## APZ42_026236 Ras-related C3 botulinum toxin substrate, Daphnia magna

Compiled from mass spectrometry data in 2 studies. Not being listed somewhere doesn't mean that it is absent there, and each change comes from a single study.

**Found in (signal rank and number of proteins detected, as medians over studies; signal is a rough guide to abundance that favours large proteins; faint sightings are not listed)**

gut  rank 890 of 5000 (1 study)
whole organism  rank 1000 of 2300 (1 study)
whole body  rank 1500 of 4400 (1 study)